# miR-200c knockout versus parental human MCF7 breast cancer cells under doxorubicin

miR-200c is a microRNA that represses many target mRNAs and is linked to epithelial identity and to chemotherapy sensitivity. Knockout clones of MCF7 breast cancer cells lacking miR-200c were compared with the parental line, with both sides exposed to 5 µM doxorubicin for 6 hours before whole-cell lysis. Because a microRNA dampens its targets, proteins rising in the knockout are candidate direct or indirect miR-200c targets.

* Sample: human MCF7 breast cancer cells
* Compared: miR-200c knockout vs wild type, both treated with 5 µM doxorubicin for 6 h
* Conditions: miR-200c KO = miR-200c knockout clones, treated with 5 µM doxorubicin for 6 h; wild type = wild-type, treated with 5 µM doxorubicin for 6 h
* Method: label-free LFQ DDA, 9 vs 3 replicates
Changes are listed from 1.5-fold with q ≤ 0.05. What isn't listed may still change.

Of 2557 proteins compared, 33 were higher and 57 lower in “miR-200c KO” than in “wild type”.

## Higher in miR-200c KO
gene_name,factor,consistent_replicates
GSTM3,2.8x,9/9
SLC7A5,2.7x,9/9
TAGLN2,2.6x,9/9
NDUFS6,2.6x,9/9
CMC1,2.4x,6/6
LCP1,2.4x,9/9
ABRACL,2.2x,9/9
TPI1,2.2x,9/9
CTNNA2,1.9x,7/7
LAMP2,1.9x,9/9
TARS1,1.8x,9/9
SSBP1,1.8x,9/9
DHRS4/DHRS4L1,1.7x,9/9
AKT1,1.7x,9/9
RBBP9,1.7x,8/9
DYNLL1,1.7x,9/9
VRK1,1.7x,9/9
ASS1,1.7x,9/9
DNAJC11,1.7x,5/5
ITPK1,1.6x,9/9
ACTN1,1.6x,9/9
SUMO2/SUMO4,1.6x,9/9
S100A16,1.6x,9/9
THOC5,1.6x,9/9
NUCKS1,1.6x,9/9
ANXA6,1.6x,9/9
QPRT,1.6x,9/9
AHCYL1,1.5x,9/9
NDUFA8,1.5x,9/9
BDH1,1.5x,9/9
MZT2B/MZT2A,1.5x,9/9
MDH2,1.5x,9/9

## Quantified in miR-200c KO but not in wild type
gene,replicates_detected
TIMP3,8/9

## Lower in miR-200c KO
symbol,factor,consistent_replicates
S100P,3x,8/8
CD44,2.7x,4/4
ATP2A3,2.4x,6/6
PTMA,2.2x,7/7
SLC27A3,2.1x,8/8
AKR1C2,2x,9/9
CYB5R3,2x,8/8
THEM6,2x,9/9
VAPB,1.9x,9/9
LAMTOR1,1.8x,7/7
SEC11A,1.8x,6/6
YIPF3,1.8x,7/7
H1-3,1.8x,9/9
STX4,1.8x,6/6
MAVS,1.8x,9/9
RAB2A/RAB2B,1.8x,9/9
RTN4,1.7x,9/9
ATP2A2,1.7x,9/9
UBE4A,1.7x,9/9
PRAF2,1.7x,8/8
RAB4A,1.7x,3/3
RAB22A,1.7x,9/9
POLE4,1.7x,8/8
IGSF1,1.7x,3/3
RAB13,1.7x,9/9
CLPTM1,1.7x,8/9
RAB14,1.7x,9/9
TIMM23/TIMM23B,1.7x,6/6
ERMP1,1.7x,9/9
NIBAN2,1.7x,9/9
CERS2,1.7x,9/9
PGRMC2,1.6x,6/6
MYOF,1.6x,9/9
TOR1AIP1,1.6x,9/9
VAMP3/VAMP2,1.6x,9/9
ZMPSTE24,1.6x,9/9
NT5C2,1.6x,6/6
IRF3,1.6x,6/6
MLEC,1.6x,9/9
MTDH,1.6x,9/9
MAN2B1,1.6x,5/5
AGR2,1.6x,9/9
SLC1A5,1.6x,9/9
RAB18,1.6x,9/9
SPCS2,1.6x,9/9
STT3B,1.6x,9/9
YKT6,1.5x,9/9
GNG10,1.5x,6/6
ARL6IP5,1.5x,9/9
RAB6A/RAB6B,1.5x,9/9
CYP51A1,1.5x,9/9
QTRT1,1.5x,6/6
CA12,1.5x,9/9
MTCH2,1.5x,9/9
ARMC6,1.5x,8/8
POR,1.5x,9/9

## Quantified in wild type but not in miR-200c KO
symbol,replicates_detected
ATP13A1,3/3

Glutathione S-transferase Mu 3, a phase II detoxification enzyme able to conjugate glutathione to drugs, shows the largest measured fold increase in the knockout cells, while TIMP3 is detected only in the knockouts. Lower levels are seen for S100P and CD44 and for a series of Rab GTPases and ER membrane proteins. The knockouts are separately derived single-cell clones compared with one parental line, so some differences may reflect clonal selection rather than loss of the microRNA.